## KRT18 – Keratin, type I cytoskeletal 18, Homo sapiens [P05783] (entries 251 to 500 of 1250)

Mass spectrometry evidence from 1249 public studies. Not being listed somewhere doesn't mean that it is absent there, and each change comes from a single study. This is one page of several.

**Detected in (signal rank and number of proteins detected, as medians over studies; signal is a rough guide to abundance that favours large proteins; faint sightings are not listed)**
colon mucosa  no. 59 of 3700 (4 studies, 53 to 72)
ovarian carcinoma  no. 64 of 4400 (1 study)
stem cell-derived cardiomyocyte aggregates  no. 62 of 4000 (1 study)
HBLAK cells  no. 49 of 2400 (1 study)
gastric tumor tissue  no. 39 of 1500 (1 study)
proximal colon  no. 40 of 1600 (1 study)
ERα-CALUX cells  no. 70 of 4700 (1 study)
VCaP cells  no. 81 of 6300 (2 studies, 41 to 120)
BxPC-3 cells  no. 38 of 1300 (2 studies, 26 to 49)
kidney  no. 54 of 2700 (10 studies, middle half 47 to 65)
alveoli  no. 39 of 1400 (1 study)
MDA-MB-231 cells  no. 66 of 4100 (36 studies, middle half 46 to 120)
bladder cancer cell lines  no. 75 of 4900 (1 study)
kidney tubulointerstitium  no. 89 of 6800 (1 study)
amnion  no. 50 of 2100 (1 study)
ChiPS4 cells  no. 68 of 3900 (1 study)
LM3 cells  no. 82 of 5300 (1 study)
prostate cancer cells  no. 76 of 4500 (4 studies, 6 to 220)
SUM159PT cells  no. 84 of 5600 (6 studies, 25 to 150)
metastatic tumor  no. 52 of 2100 (1 study)
HepaRG cells  no. 54 of 2200 (3 studies, 8 to 80)
PANC-1 and stellate cell co-culture  no. 54 of 2200 (1 study)
breast cell lines  no. 56 of 2300 (1 study)
prostate  no. 59 of 2500 (5 studies, 6 to 260)
distal colon  no. 47 of 1600 (1 study)
NCI-H838 cells  no. 67 of 3100 (1 study)
myoblasts  no. 70 of 3400 (1 study)
LX-2 cells  no. 100 of 7300 (2 studies, 85 to 120)
lung  no. 65 of 2900 (10 studies, middle half 38 to 140)
kidney cortex  no. 84 of 4600 (2 studies, 65 to 100)
SGBS preadipocytes  no. 64 of 2600 (1 study)
RPE1 cells  no. 68 of 3000 (6 studies, 21 to 160)
VM-Cub-1 cells  no. 62 of 2400 (1 study)
bile duct  no. 66 of 2800 (2 studies, 29 to 100)
choroid plexus organoids  no. 100 of 6300 (1 study)
BEAS-2B cells  no. 64 of 2500 (3 studies, 32 to 170)
PC-3 cells  no. 92 of 5200 (11 studies, middle half 56 to 210)
blastocyst  no. 97 of 5800 (1 study)
myoblasts (Homo sapiens with Zika virus)  no. 75 of 3300 (1 study)
triple-negative breast cancer cells  no. 64 of 2300 (1 study)
decidua  no. 59 of 1900 (1 study)
retinal pigment epithelium  no. 120 of 7100 (1 study)
hCMEC/D3 cells  no. 100 of 5500 (2 studies, 91 to 110)
HMC3 cells  no. 130 of 8100 (2 studies, 72 to 180)
jejunum  no. 18 of 160 (1 study)
SQ20B cells  no. 80 of 3200 (1 study)
pericytes  no. 120 of 6500 (1 study)
SNU-423 cells  no. 120 of 6600 (1 study)
LNCaP cells  no. 100 of 5000 (8 studies, middle half 40 to 120)
duodenum  no. 56 of 1300 (2 studies, 47 to 65)
UMRC-2 cells  no. 77 of 2400 (1 study)
RPTEC/TERT1 cells  no. 92 of 3300 (2 studies, 78 to 100)
22Rv1 cells  no. 110 of 5100 (9 studies, middle half 35 to 160)
PEO1 cells  no. 130 of 6300 (1 study)
HK-2 cells (Homo sapiens with Severe acute respiratory syndrome coronavirus 2)  no. 110 of 4300 (1 study)
N/TERT keratinocytes  no. 110 of 4700 (1 study)
intracellular in epithelial cells (Pseudomonas aeruginosa with Homo sapiens)  no. 110 of 4200 (1 study)
keratinocytes  no. 110 of 4200 (4 studies, 80 to 170)
MDA-MB-415 cells  no. 110 of 4000 (1 study)
MDA-MB-231-LM2 cells  no. 130 of 5600 (1 study)
dermal microvascular endothelial cells  no. 140 of 6700 (2 studies, 17 to 270)
stem cell-derived cerebral organoids  no. 130 of 5600 (1 study)
SCC-25 cells  no. 100 of 3300 (1 study)
SiHa cells  no. 69 of 1400 (1 study)
urothelial tumoroids  no. 120 of 3800 (1 study)
air-liquid interface bronchial epithelial cultures (Homo sapiens with Rhinovirus C)  no. 82 of 1900 (1 study)
143B cells  no. 130 of 4500 (1 study)
SCaBER cells  no. 140 of 5400 (1 study)
HCT-15 cells  no. 150 of 5900 (2 studies, 44 to 250)
podocytes  no. 100 of 2700 (2 studies, 85 to 120)
HGEK-16 gingival keratinocytes (Homo sapiens with Aggregatibacter actinomycetemcomitans)  no. 120 of 3300 (1 study)
proximal tubular epithelial cells  no. 160 of 6400 (1 study)
liver sinusoidal endothelial cells  no. 170 of 6800 (1 study)
dermal lymphatic endothelial cells  no. 140 of 4600 (1 study)
QBI-293 cells  no. 180 of 7000 (1 study)
breast  no. 130 of 3500 (4 studies, 60 to 240)
induced pluripotent stem cells  no. 180 of 6700 (19 studies, middle half 120 to 240)
liver endothelial cells  no. 200 of 8400 (1 study)
endothelial cells  no. 110 of 2700 (2 studies, 45 to 180)
H1792 cells  no. 120 of 2900 (1 study)
C-28/I2 cells  no. 140 of 3800 (1 study)
PC-3 and PC-3M cells  no. 120 of 2600 (1 study)
tubulointerstitium  no. 82 of 1300 (1 study)
breast lobules  no. 70 of 900 (1 study)
Merkel cell carcinoma xenograft tumor (Homo sapiens with Mus musculus)  no. 240 of 11000 (1 study)
pluripotent stem cells  no. 180 of 5600 (1 study)
HGEK-16 gingival keratinocytes  no. 130 of 3100 (1 study)
U2OS cells  no. 180 of 5200 (16 studies, middle half 90 to 400)
H460 cells  no. 170 of 4800 (2 studies, 100 to 240)
JSQ-3 cells  no. 140 of 3300 (1 study)
epidermal keratinocytes  no. 120 of 2100 (2 studies, 10 to 220)
craniopharyngioma  no. 160 of 3600 (1 study)
iPSC-derived cardioids  no. 180 of 4600 (1 study)
iPSC-derived cardiomyocyte differentiation culture  no. 180 of 4400 (1 study)
iPSC-derived retinal pigment epithelium  no. 230 of 7600 (1 study)
thyroid  no. 120 of 1900 (3 studies, 45 to 260)
iPS cells  no. 160 of 3400 (5 studies, 97 to 170)
testicular peritubular cells  no. 140 of 2600 (2 studies, 130 to 150)
urothelial tumor cells  no. 170 of 3700 (1 study)
valve interstitial cells  no. 250 of 7600 (1 study)
MDA-MB-436 cells  no. 120 of 1600 (1 study)
HGEK-16 gingival keratinocytes (Homo sapiens with Aggregatibacter aphrophilus with Aggregatibacter actinomycetemcomitans)  no. 170 of 3300 (1 study)
LM2 cells  no. 260 of 7400 (1 study)
cultured breast cell line  no. 250 of 6900 (1 study)
HT-1080 cells  no. 210 of 5000 (5 studies, 48 to 420)
K562 cells  no. 230 of 5900 (23 studies, middle half 170 to 300)
endothelial colony forming cells  no. 280 of 8300 (1 study)
kidney organoids  no. 190 of 3800 (2 studies, 140 to 250)
KGN cells  no. 200 of 4100 (3 studies, 130 to 410)
blood outgrowth endothelial cells  no. 280 of 8300 (1 study)
low-grade serous ovarian cancer cells  no. 190 of 3400 (1 study)
HMEC-1 cells  no. 190 of 3300 (1 study)
ES-2 cells  no. 230 of 4800 (1 study)
fibroblastic foci  no. 150 of 2000 (2 studies, 94 to 200)
pericytes (Homo sapiens with Human immunodeficiency virus 1 with Severe acute respiratory syndrome coronavirus 2)  no. 270 of 6500 (1 study)
Expi293F cells  no. 200 of 3400 (1 study)
SK-OV-3 cells  no. 230 of 4400 (4 studies, 67 to 330)
granulosa cells  no. 220 of 4000 (4 studies, 160 to 320)
HGEK-16 gingival keratinocytes (Homo sapiens with Aggregatibacter aphrophilus)  no. 200 of 3300 (1 study)
DAOY cells  no. 270 of 5900 (2 studies, 220 to 320)
brown adipocytes  no. 200 of 3100 (1 study)
HUVEC  no. 280 of 6000 (5 studies, 15 to 1900)
brain endothelial cells  no. 330 of 8500 (1 study)
OE33 cells  no. 240 of 4600 (2 studies, 24 to 470)
cardiac organoids  no. 270 of 5200 (2 studies, 130 to 400)
chorionic villus  no. 96 of 680 (1 study)
HCCLM3 cells  no. 280 of 5800 (1 study)
coronary artery endothelial cells  no. 210 of 3100 (3 studies, 58 to 220)
giant cell tumor of bone cells  no. 320 of 7000 (1 study)
esophagus  no. 200 of 2800 (6 studies, 34 to 450)
bile  no. 180 of 2000 (2 studies, 140 to 210)
Caki-1 cells  no. 160 of 1700 (2 studies, 140 to 180)
umbilical vein endothelial cells  no. 290 of 5400 (5 studies, 120 to 2700)
H1299 cells  no. 340 of 7300 (3 studies, 240 to 770)
pericytes (Homo sapiens with Severe acute respiratory syndrome coronavirus 2)  no. 330 of 6500 (1 study)
iPSC-derived midbrain progenitor cells  no. 340 of 6700 (1 study)
pleura  no. 310 of 5500 (1 study)
JJN-3 cells  no. 400 of 8400 (1 study)
soleus muscle  no. 340 of 5800 (1 study)
mesenchymal stem cells  no. 310 of 4800 (4 studies, 82 to 1400)
hepatocyte-like cells  no. 260 of 3300 (1 study)
cardiac fibroblasts  no. 260 of 3200 (2 studies, 220 to 300)
testis  no. 210 of 2000 (1 study)
cardiac endothelial cells  no. 430 of 8400 (1 study)
mammary gland  no. 140 of 950 (1 study)
aortic endothelial cells  no. 370 of 6100 (2 studies, 310 to 430)
NCI-H2030 cells  no. 360 of 5600 (2 studies, 350 to 360)
thrombus  no. 230 of 2300 (1 study)
MKL-1 cells (Homo sapiens with Merkel cell polyomavirus)  no. 300 of 3900 (1 study)
Flp-In T-REx 293 cells  no. 450 of 8300 (1 study)
Caki-2 cells  no. 150 of 910 (1 study)
epidermis of skin equivalent  no. 300 of 3700 (1 study)
cardiac microtissue  no. 280 of 3300 (1 study)
umbilical artery  no. 110 of 500 (1 study)
WaGa cells (Homo sapiens with Merkel cell polyomavirus)  no. 330 of 4200 (1 study)
COR-L24 cells  no. 480 of 8500 (1 study)
ovarian clear cell carcinoma cells  no. 410 of 6100 (1 study)
BJ-5ta cells  no. 420 of 6400 (1 study)
HEK293 Flp-In cells  no. 480 of 8400 (1 study)
T-REx-293 cells  no. 440 of 7100 (2 studies, 440 to 450)
HFF-1 cells (Homo sapiens with Human betaherpesvirus 5)  no. 380 of 5100 (1 study)
astrocytes (Homo sapiens with Human immunodeficiency virus 1 with Severe acute respiratory syndrome coronavirus 2)  no. 410 of 5600 (1 study)
SW1710 cells  no. 280 of 2500 (1 study)
NCI-H292 cells  no. 250 of 2000 (1 study)
H9 embryonic stem cells  no. 390 of 4600 (1 study)
HEK293 cells  no. 450 of 5700 (46 studies, middle half 220 to 680)
esophageal epithelium  no. 300 of 2500 (1 study)
internal thoracic artery endothelial cells  no. 330 of 3000 (1 study)
nasopharyngeal swab (Homo sapiens with Severe acute respiratory syndrome coronavirus 2)  no. 62 of 100 (1 study)
786-O cells  no. 250 of 1600 (3 studies, 120 to 290)
vertebral bone  no. 120 of 360 (1 study)
Ewing sarcoma xenograft tumors (Homo sapiens with Mus musculus)  no. 480 of 5600 (1 study)
MDA-MB-435 cells  no. 290 of 2000 (1 study)
uterine fluid  no. 320 of 2400 (1 study)
amniotic fluid cells  no. 270 of 1800 (3 studies, 21 to 370)
upper respiratory tract swabs (Homo sapiens with Severe acute respiratory syndrome coronavirus 2)  no. 230 of 1200 (1 study)
cerebral organoids  no. 520 of 5700 (8 studies, middle half 310 to 690)
iPSC-derived macrophages  no. 500 of 5300 (3 studies, 460 to 940)
naive pluripotent stem cells  no. 450 of 4300 (1 study)
QH cells  no. 410 of 3500 (1 study)
brain microvascular endothelial cells  no. 490 of 4900 (5 studies, 210 to 770)
mesangial cells  no. 580 of 6800 (1 study)
nasal secretions  no. 260 of 1400 (1 study)
astrocytes (Homo sapiens with Severe acute respiratory syndrome coronavirus 2)  no. 530 of 5600 (1 study)
HFFF-TERT fibroblasts (Homo sapiens with Human betaherpesvirus 5)  no. 570 of 6200 (1 study)
neural progenitor cells  no. 560 of 5700 (3 studies, 43 to 3300)
LNCaP-abl cells  no. 320 of 1900 (1 study)
GAMG cells  no. 630 of 7000 (2 studies, 330 to 930)
oral squamous cell carcinoma  no. 510 of 4600 (1 study)
pancreatic tumor stroma  no. 330 of 1900 (1 study)
nucleus pulposus  no. 220 of 830 (1 study)
UM-UC-3 cells  no. 500 of 4100 (2 studies, 380 to 620)
menstrual blood-derived mesenchymal stem cells  no. 280 of 1300 (1 study)
brainstem organoids  no. 440 of 3000 (1 study)
kidney stone  no. 160 of 400 (1 study)
aortic smooth muscle cells  no. 590 of 5300 (1 study)
MelJuso cells  no. 490 of 3400 (1 study)
mature scar  no. 310 of 1400 (1 study)
PeTa cells  no. 510 of 3700 (1 study)
teratoma  no. 500 of 3400 (1 study)
lung endothelial cells  no. 780 of 8500 (1 study)
Huh7 xenograft tumor (Homo sapiens with Mus musculus)  no. 570 of 4400 (1 study)
NP/inner annulus fibrosus  no. 270 of 990 (1 study)
HLE-B3 cells  no. 600 of 4600 (1 study)
hair shaft  no. 190 of 440 (1 study)
visceral adipose tissue  no. 420 of 2300 (3 studies, 280 to 980)
HEK293T cells (Homo sapiens with Human immunodeficiency virus 2)  no. 260 of 820 (1 study)
inner annulus fibrosus  no. 280 of 970 (1 study)
IMR-90 cells  no. 800 of 7500 (1 study)
endometrium  no. 590 of 4000 (1 study)
HK-2 cells  no. 640 of 4600 (2 studies, 95 to 1200)
stool  no. 180 of 370 (1 study)
foreskin fibroblasts  no. 520 of 3000 (3 studies, 320 to 1300)
intestine  no. 470 of 2400 (2 studies, 370 to 570)
seminal vesicle  no. 420 of 1800 (1 study)
glomeruli  no. 430 of 1900 (3 studies, 69 to 510)
LN-18 cells  no. 480 of 2300 (1 study)
medulla oblongata  no. 540 of 2900 (1 study)
epidermis  no. 390 of 1400 (2 studies, 120 to 650)
oral squamous cell carcinoma tissue  no. 420 of 1700 (1 study)
glomerulus  no. 440 of 1800 (3 studies, 210 to 550)
LPS141 cells  no. 930 of 8200 (1 study)
astrocytes  no. 650 of 4000 (3 studies, 140 to 1400)
A375 cells  no. 780 of 5800 (13 studies, middle half 290 to 1400)
SK-MEL-2 cells  no. 920 of 8000 (1 study)
RT-112 cells  no. 530 of 2600 (2 studies, 120 to 940)
bone marrow mesenchymal stem cells  no. 560 of 2900 (2 studies, 200 to 920)
IGROV1 cells  no. 760 of 5200 (1 study)
hepatic progenitor cells  no. 610 of 3400 (1 study)
iPSC-derived astrocytes  no. 880 of 6800 (4 studies, 110 to 2100)
iPSC-derived neural cells  no. 1000 of 8300 (1 study)
skin  no. 660 of 3400 (9 studies, middle half 410 to 1200)
feces  no. 290 of 610 (1 study)
HCA2 fibroblasts  no. 520 of 2000 (1 study)
OV231 cells  no. 1000 of 7200 (1 study)
outer annulus fibrosus  no. 460 of 1500 (1 study)
cartilage chondrocytes  no. 670 of 3100 (1 study)
appendix  no. 550 of 2000 (1 study)
acute myeloid leukemia cells  no. 800 of 4300 (1 study)
HFFF-TERT fibroblasts (Homo sapiens with human cytomegalovirus)  no. 950 of 5800 (1 study)
sputum  no. 550 of 1900 (2 studies, 460 to 640)
SK-MEL-147 cells  no. 1100 of 8000 (1 study)
carotid artery  no. 590 of 2200 (1 study)
iPSC-derived neurons  no. 1000 of 6800 (6 studies, 240 to 3000)
head and neck squamous cell carcinoma tumor  no. 1200 of 9200 (1 study)
spleen  no. 730 of 3200 (1 study)
A375R cells  no. 970 of 5600 (1 study)
RPMI-8226 cells  no. 1000 of 6200 (2 studies, 620 to 1400)
HFF-1 cells  no. 890 of 4700 (4 studies, 230 to 1200)
ocular surface  no. 530 of 1600 (1 study)